Whole-cell proteome of mouse embryonic fibroblasts with and without the mitochondrial SAM carrier (1 to 249 of 6496)

Embryonic fibroblasts from control and Samc knockout mouse embryos were lysed whole and their proteins measured together by isobaric-tag mass spectrometry. Samc (SLC25A26 in humans) is the inner-membrane carrier that imports S-adenosylmethionine, the main methyl donor, into mitochondria. Without it, mitochondrial RNA methylation fails, and with it ribosomal RNA processing and mitoribosome assembly. This page pools both genotypes to show the overall composition of these cells.

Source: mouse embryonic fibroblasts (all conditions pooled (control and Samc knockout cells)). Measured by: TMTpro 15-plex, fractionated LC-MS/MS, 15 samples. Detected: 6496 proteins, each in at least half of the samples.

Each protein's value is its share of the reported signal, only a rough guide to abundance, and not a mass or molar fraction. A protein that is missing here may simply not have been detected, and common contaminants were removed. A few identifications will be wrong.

| Gene | Description | Amount (%) |
| --- | --- | --- |
| Ahnak | AHNAK nucleoprotein (desmoyokin) | 0.76 |
| Myh9 | Myosin-9 | 0.66 |
| Plec | Plectin | 0.57 |
| Actb | Actin, cytoplasmic 1 | 0.52 |
| Flna | Filamin-A | 0.46 |
| Dync1h1 | Cytoplasmic dynein 1 heavy chain 1 | 0.42 |
| Flnb | Filamin-B | 0.39 |
| Vim | Vimentin | 0.31 |
| Eef1a1 | Elongation factor 1-alpha 1 | 0.28 |
| Sptan1 | Spectrin alpha chain, non-erythrocytic 1 | 0.28 |
| Eef2 | Elongation factor 2 | 0.28 |
| Tln1 | Talin-1 | 0.27 |
| Sptbn1 | Spectrin beta chain, non-erythrocytic 1 | 0.25 |
| Actn4 | Alpha-actinin-4 | 0.25 |
| Hsp90ab1 | Heat shock protein HSP 90-beta | 0.24 |
| Vcl | Vinculin | 0.24 |
| Hspa8 | Heat shock cognate 71 kDa protein | 0.23 |
| Tuba1a | Tubulin alpha-1A chain | 0.23 |
| Pkm | Pyruvate kinase PKM | 0.21 |
| Myh10 | Myosin-10 | 0.2 |
| Cltc | Clathrin heavy chain 1 | 0.19 |
| Vcp | Transitional endoplasmic reticulum ATPase | 0.19 |
| Eno1 | Alpha-enolase | 0.18 |
| Hspd1 | 60 kDa heat shock protein, mitochondrial | 0.18 |
| Myof | Myoferlin | 0.18 |
| Gapdh | Glyceraldehyde-3-phosphate dehydrogenase | 0.18 |
| Col12a1 | Collagen alpha-1(XII) chain | 0.18 |
| Tubb4b/Tubb4a | Tubulin beta-4B chain | 0.18 |
| Lmna | Prelamin-A/C | 0.18 |
| Fn1 | Fibronectin | 0.17 |
| Iqgap1 | Ras GTPase-activating-like protein IQGAP1 | 0.17 |
| Fasn | Fatty acid synthase | 0.17 |
| Hsp90b1 | Endoplasmin | 0.16 |
| Hspa5 | Endoplasmic reticulum chaperone BiP | 0.16 |
| Eprs1 | Bifunctional glutamate/proline--tRNA ligase | 0.16 |
| Hspa9 | Stress-70 protein, mitochondrial | 0.16 |
| Gcn1 | Stalled ribosome sensor GCN1 | 0.15 |
| Ncl | Nucleolin | 0.15 |
| Lrp1 | Prolow-density lipoprotein receptor-related protein 1 | 0.15 |
| Eif3a | Eukaryotic translation initiation factor 3 subunit A | 0.15 |
| Ranbp2 | E3 SUMO-protein ligase RanBP2 | 0.14 |
| Col1a1 | Collagen alpha-1(I) chain | 0.14 |
| Pdia3 | Protein disulfide-isomerase A3 | 0.14 |
| Msn | Moesin | 0.14 |
| H4c1 | Histone H4 | 0.14 |
| Acta2/Actg2 | Actin, aortic smooth muscle | 0.14 |
| Cct8 | T-complex protein 1 subunit theta | 0.14 |
| Hsp90aa1 | Heat shock protein HSP 90-alpha | 0.14 |
| Hdlbp | Vigilin | 0.14 |
| Tpr | Nucleoprotein TPR | 0.13 |
| Lgals1 | Galectin-1 | 0.13 |
| Hspa4 | Heat shock 70 kDa protein 4 | 0.13 |
| Npm1 | Nucleophosmin | 0.13 |
| Snrnp200 | U5 small nuclear ribonucleoprotein 200 kDa helicase | 0.13 |
| Prpf8 | Pre-mRNA-processing-splicing factor 8 | 0.13 |
| Stip1 | Stress-induced-phosphoprotein 1 | 0.12 |
| H2bc12/H2bc7/Hist1h2bp/… | Histone H2B type 1-K | 0.12 |
| Cct5 | T-complex protein 1 subunit epsilon | 0.12 |
| Cad | Multifunctional protein CAD | 0.12 |
| Ipo5 | Importin-5 | 0.12 |
| Mybbp1a | Myb-binding protein 1A | 0.12 |
| Eif4a1 | Eukaryotic initiation factor 4A-I | 0.12 |
| Hnrnpu | Heterogeneous nuclear ribonucleoprotein U | 0.12 |
| Hnrnpm | Heterogeneous nuclear ribonucleoprotein M | 0.11 |
| Utrn | Utrophin | 0.11 |
| Actn1 | Alpha-actinin-1 | 0.11 |
| Tagln | Transgelin | 0.11 |
| Uba1 | Ubiquitin-like modifier-activating enzyme 1 | 0.11 |
| Chd4 | Chromodomain-helicase-DNA-binding protein 4 | 0.11 |
| Calu | Calumenin | 0.11 |
| Iars1 | Isoleucine--tRNA ligase, cytoplasmic | 0.11 |
| Cald1 | Caldesmon 1 | 0.11 |
| Rnf213 | E3 ubiquitin-protein ligase RNF213 | 0.11 |
| Rrbp1 | Ribosome-binding protein 1 | 0.11 |
| Pdia4 | Protein disulfide-isomerase A4 | 0.11 |
| Pgk1 | Phosphoglycerate kinase 1 | 0.11 |
| Aars1 | Alanine--tRNA ligase, cytoplasmic | 0.11 |
| Gdi2 | Rab GDP dissociation inhibitor beta | 0.11 |
| Macf1 | Microtubule-actin cross-linking factor 1, isoforms 1/2/3/4 | 0.11 |
| Atp5f1b | ATP synthase F(1) complex catalytic subunit beta, mitochondrial | 0.11 |
| Map4 | Microtubule-associated protein 4 | 0.11 |
| Uggt1 | UDP-glucose:glycoprotein glucosyltransferase 1 | 0.1 |
| Serpinh1 | Serpin H1 | 0.1 |
| Mki67 | Proliferation marker protein Ki-67 | 0.1 |
| Atp5f1a | ATP synthase F(1) complex subunit alpha, mitochondrial | 0.1 |
| Ddx5 | Probable ATP-dependent RNA helicase DDX5 | 0.1 |
| Lars1 | Leucine--tRNA ligase, cytoplasmic | 0.1 |
| Ywhae | 14-3-3 protein epsilon | 0.099 |
| Col1a2 | Collagen alpha-2(I) chain | 0.099 |
| Hnrnpa3 | Heterogeneous nuclear ribonucleoprotein A3 | 0.099 |
| P4hb | Protein disulfide-isomerase | 0.099 |
| Canx | Calnexin | 0.098 |
| Copa | Coatomer subunit alpha | 0.098 |
| Tpm1 | Tropomyosin alpha-1 chain | 0.098 |
| Calr | Calreticulin | 0.097 |
| Eif4g1 | Eukaryotic translation initiation factor 4 gamma 1 | 0.097 |
| Numa1 | Nuclear mitotic apparatus protein 1 | 0.097 |
| Kpnb1 | Importin subunit beta-1 | 0.096 |
| Cct2 | T-complex protein 1 subunit beta | 0.096 |
| Ckap5 | Cytoskeleton-associated protein 5 | 0.095 |
| Mthfd1 | C-1-tetrahydrofolate synthase, cytoplasmic | 0.095 |
| Aldoa | Fructose-bisphosphate aldolase A | 0.095 |
| Hsph1 | Heat shock protein 105 kDa | 0.095 |
| Lrpprc | Leucine-rich PPR motif-containing protein, mitochondrial | 0.095 |
| Tcp1 | T-complex protein 1 subunit alpha | 0.094 |
| Pfn1 | Profilin-1 | 0.094 |
| Dnmt1 | DNA (cytosine-5)-methyltransferase 1 | 0.093 |
| Cct3 | T-complex protein 1 subunit gamma | 0.093 |
| Top2a | DNA topoisomerase 2-alpha | 0.093 |
| Snd1 | Staphylococcal nuclease domain-containing protein 1 | 0.093 |
| Pabpc1 | Polyadenylate-binding protein 1 | 0.091 |
| Lmnb1 | Lamin-B1 | 0.091 |
| Ldha | L-lactate dehydrogenase A chain | 0.091 |
| Ppia | Peptidyl-prolyl cis-trans isomerase A | 0.091 |
| Smc2 | Structural maintenance of chromosomes protein 2 | 0.091 |
| Cct4 | T-complex protein 1 subunit delta | 0.091 |
| Anxa5 | Annexin A5 | 0.091 |
| Cct7 | T-complex protein 1 subunit eta | 0.091 |
| Acly | ATP-citrate synthase | 0.09 |
| Atp1a1 | Sodium/potassium-transporting ATPase subunit alpha-1 | 0.09 |
| Gsn | Gelsolin | 0.089 |
| Ckap4 | Cytoskeleton-associated protein 4 | 0.089 |
| Tpp2 | Tripeptidyl-peptidase 2 | 0.089 |
| Wdr1 | WD repeat-containing protein 1 | 0.089 |
| Mcm2 | DNA replication licensing factor MCM2 | 0.088 |
| Kif5b | Kinesin-1 heavy chain | 0.088 |
| Vars1 | Valine--tRNA ligase | 0.087 |
| Anxa2 | Annexin A2 | 0.087 |
| Gart | Trifunctional purine biosynthetic protein adenosine-3 | 0.087 |
| Dst | Dystonin | 0.087 |
| Atic | Bifunctional purine biosynthesis protein ATIC | 0.087 |
| Acaca | Acetyl-CoA carboxylase 1 | 0.086 |
| Ddx21 | Nucleolar RNA helicase 2 | 0.086 |
| Psmd2 | 26S proteasome non-ATPase regulatory subunit 2 | 0.086 |
| Hnrnpa2b1 | Heterogeneous nuclear ribonucleoproteins A2/B1 | 0.086 |
| Copb2 | Coatomer subunit beta' | 0.086 |
| Yars1 | Tyrosine--tRNA ligase, cytoplasmic | 0.085 |
| Trim28 | Transcription intermediary factor 1-beta | 0.085 |
| Aco2 | Aconitate hydratase, mitochondrial | 0.084 |
| Ubr4 | E3 ubiquitin-protein ligase UBR4 | 0.084 |
| Baz1b | Tyrosine-protein kinase BAZ1B | 0.083 |
| Tagln2 | Transgelin-2 | 0.083 |
| Nedd4 | E3 ubiquitin-protein ligase NEDD4 | 0.082 |
| Epb41l2 | Band 4.1-like protein 2 | 0.082 |
| Ddb1 | DNA damage-binding protein 1 | 0.082 |
| Tpi1 | Triosephosphate isomerase | 0.082 |
| Cand1 | Cullin-associated NEDD8-dissociated protein 1 | 0.082 |
| Ktn1 | Kinectin | 0.081 |
| Atp2a2 | Sarcoplasmic/endoplasmic reticulum calcium ATPase 2 | 0.081 |
| Smc4 | Structural maintenance of chromosomes protein 4 | 0.081 |
| Ddx3x/D1Pas1 | ATP-dependent RNA helicase DDX3X | 0.08 |
| Sf3b1 | Splicing factor 3B subunit 1 | 0.08 |
| Anxa6 | Annexin A6 | 0.08 |
| Pdcd6ip | Programmed cell death 6-interacting protein | 0.079 |
| Rars1 | Arginine--tRNA ligase, cytoplasmic | 0.079 |
| Prep | Prolyl endopeptidase | 0.079 |
| Hnrnpl | Heterogeneous nuclear ribonucleoprotein L | 0.079 |
| Hnrnpk | Heterogeneous nuclear ribonucleoprotein K | 0.079 |
| Rpl4 | Large ribosomal subunit protein uL4 | 0.079 |
| Tars1 | Threonine--tRNA ligase 1, cytoplasmic | 0.078 |
| Nup93 | Nuclear pore complex protein Nup93 | 0.078 |
| Eef1g | Elongation factor 1-gamma | 0.078 |
| Sfpq | Splicing factor, proline- and glutamine-rich | 0.078 |
| Eif3b | Eukaryotic translation initiation factor 3 subunit B | 0.078 |
| Mcm6 | DNA replication licensing factor MCM6 | 0.077 |
| Upf1 | Regulator of nonsense transcripts 1 | 0.077 |
| Nme2 | Nucleoside diphosphate kinase B | 0.077 |
| Myo1c | Unconventional myosin-Ic | 0.077 |
| Cnot1 | CCR4-NOT transcription complex subunit 1 | 0.076 |
| Nes | Nestin | 0.076 |
| Rpl5 | Large ribosomal subunit protein uL18 | 0.076 |
| Hyou1 | Hypoxia up-regulated protein 1 | 0.076 |
| Map1b | Microtubule-associated protein 1B | 0.075 |
| Myl12b | Myosin regulatory light chain 12B | 0.074 |
| Smc3 | Structural maintenance of chromosomes protein 3 | 0.074 |
| Eftud2 | 116 kDa U5 small nuclear ribonucleoprotein component | 0.074 |
| Psmd1 | 26S proteasome non-ATPase regulatory subunit 1 | 0.074 |
| Myl6 | Myosin light polypeptide 6 | 0.074 |
| Naa15 | N-alpha-acetyltransferase 15, NatA auxiliary subunit | 0.074 |
| Copb1 | Coatomer subunit beta | 0.074 |
| Smc1a | Structural maintenance of chromosomes protein 1A | 0.074 |
| Syne2 | Nesprin-2 | 0.074 |
| Sf3b3 | Splicing factor 3B subunit 3 | 0.073 |
| Rps3a | Small ribosomal subunit protein eS1 | 0.073 |
| Psmc3 | 26S proteasome regulatory subunit 6A | 0.073 |
| Flii | Protein flightless-1 homolog | 0.073 |
| Anxa1 | Annexin A1 | 0.073 |
| Golgb1 | Golgi autoantigen, golgin subfamily b, macrogolgin 1 | 0.072 |
| Pgam1 | Phosphoglycerate mutase 1 | 0.072 |
| Xpo1 | Exportin-1 | 0.072 |
| Psap | Prosaposin | 0.072 |
| Srrm2 | Serine/arginine repetitive matrix protein 2 | 0.071 |
| Rps4x | Small ribosomal subunit protein eS4 | 0.071 |
| Ahcy | Adenosylhomocysteinase | 0.071 |
| Tkt | Transketolase | 0.07 |
| Igf2r | Cation-independent mannose-6-phosphate receptor | 0.07 |
| Cct6a | T-complex protein 1 subunit zeta | 0.07 |
| Prrc2c | Protein PRRC2C | 0.07 |
| Rpl3 | Large ribosomal subunit protein uL3 | 0.07 |
| Rack1 | Small ribosomal subunit protein RACK1 | 0.069 |
| Tnks1bp1 | 182 kDa tankyrase-1-binding protein | 0.069 |
| Hspg2 | Basement membrane-specific heparan sulfate proteoglycan core protein | 0.069 |
| Cfl1 | Cofilin-1 | 0.069 |
| Clip1 | CAP-Gly domain-containing linker protein 1 | 0.069 |
| Fscn1 | Fascin | 0.069 |
| Huwe1 | E3 ubiquitin-protein ligase HUWE1 | 0.068 |
| Pa2g4 | Proliferation-associated protein 2G4 | 0.068 |
| Kars1 | Lysine--tRNA ligase | 0.068 |
| Nap1l1 | Nucleosome assembly protein 1-like 1 | 0.068 |
| Smarca5 | SWI/SNF-related matrix-associated actin-dependent regulator of chromatin subfamily A member 5 | 0.068 |
| Mdn1 | Midasin | 0.068 |
| Phgdh | D-3-phosphoglycerate dehydrogenase | 0.068 |
| Lpp | Lipoma-preferred partner homolog | 0.068 |
| Ap2b1 | AP-2 complex subunit beta | 0.068 |
| Prdx1 | Peroxiredoxin-1 | 0.068 |
| Cap1 | Adenylyl cyclase-associated protein 1 | 0.068 |
| Sf3a1 | Splicing factor 3A subunit 1 | 0.067 |
| Shmt2 | Serine hydroxymethyltransferase, mitochondrial | 0.067 |
| Ncapd2 | Condensin complex subunit 1 | 0.067 |
| Eif5 | Eukaryotic translation initiation factor 5 | 0.066 |
| Capn2 | Calpain-2 catalytic subunit | 0.066 |
| Rps3 | Small ribosomal subunit protein uS3 | 0.066 |
| Rpsa | Small ribosomal subunit protein uS2 | 0.066 |
| Dpysl2 | Dihydropyrimidinase-related protein 2 | 0.066 |
| Dhx9 | ATP-dependent RNA helicase A | 0.066 |
| Khsrp | Far upstream element-binding protein 2 | 0.066 |
| Prmt1 | Protein arginine N-methyltransferase 1 | 0.066 |
| Cse1l | Exportin-2 | 0.066 |
| Pitrm1 | Presequence protease, mitochondrial | 0.065 |
| Rpn1 | Dolichyl-diphosphooligosaccharide--protein glycosyltransferase subunit 1 | 0.064 |
| Dnajc13 | DnaJ heat shock protein family (Hsp40) member C13 | 0.064 |
| Mdh2 | Malate dehydrogenase, mitochondrial | 0.064 |
| Smchd1 | Structural maintenance of chromosomes flexible hinge domain-containing protein 1 | 0.064 |
| Tcof1 | Treacle protein | 0.064 |
| Nono | Non-POU domain-containing octamer-binding protein | 0.064 |
| Glg1 | Golgi apparatus protein 1 | 0.064 |
| Immt | MICOS complex subunit Mic60 | 0.064 |
| Utp20 | Small subunit processome component 20 homolog | 0.063 |
| Itgb1 | Integrin beta-1 | 0.063 |
| Matr3 | Matrin-3 | 0.063 |
| Asph | Aspartyl/asparaginyl beta-hydroxylase | 0.063 |
| Ganab | Neutral alpha-glucosidase AB | 0.063 |
| Eef1d | Elongation factor 1-delta | 0.063 |
| Supt16h | FACT complex subunit SPT16 | 0.063 |
| Eif3c | Eukaryotic translation initiation factor 3 subunit C | 0.063 |
| Eif4g2 | Eukaryotic translation initiation factor 4 gamma 2 | 0.063 |
| Aldh1l2 | Mitochondrial 10-formyltetrahydrofolate dehydrogenase | 0.062 |
| Dars1 | Aspartate--tRNA ligase, cytoplasmic | 0.062 |
| Mcm3 | DNA replication licensing factor MCM3 | 0.062 |

Large cytoskeletal and adhesion proteins lead the list, including AHNAK, non-muscle myosin-9, plectin, filamins, talin and vinculin, along with secreted matrix components such as fibronectin and collagens I and XII, as expected for cultured fibroblasts. Smooth-muscle actin is also prominent, a common feature of fibroblasts in culture. Values are each protein's share of the total measured intensity, not absolute amounts. Because intensities are summed over all peptides of a protein, very large proteins tend to rank higher than their molecule counts alone would place them.